Phosphomevalonate kinase (PMVK) in Gallus gallus [A0A1L1RT71]

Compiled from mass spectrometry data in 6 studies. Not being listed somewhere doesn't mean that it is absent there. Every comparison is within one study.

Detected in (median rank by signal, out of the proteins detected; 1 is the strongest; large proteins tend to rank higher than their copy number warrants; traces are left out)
- liver — #1400 of 5300 (1 study)
- chondrogenic micromass culture — #2000 of 5900 (1 study)
- DT40 cells — #2100 of 5100 (2 studies, 1300 to 2800)
- brain — #2800 of 6300 (1 study)

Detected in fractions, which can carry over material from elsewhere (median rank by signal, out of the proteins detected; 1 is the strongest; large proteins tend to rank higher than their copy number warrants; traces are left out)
- DT40 cells, chromatin — #1300 of 5700 (1 study)

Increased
- day 15 vs day 1 of chondrogenic culture, in chondrogenic micromass cultures from chicken embryonic limb bud chondroprogenitor cells: 2.8-fold (n=3)
- day 6 vs day 1 of chondrogenic culture, in chondrogenic micromass cultures from chicken embryonic limb bud chondroprogenitor cells: 2.1-fold (n=3)

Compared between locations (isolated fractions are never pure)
- migrasomes (collagen) vs cell body, in Gallus gallus embryo cells: 1.8-fold lower (n=3)
- migrasomes (trypsin) vs cell body, in Gallus gallus embryo cells: 1.8-fold lower (n=2)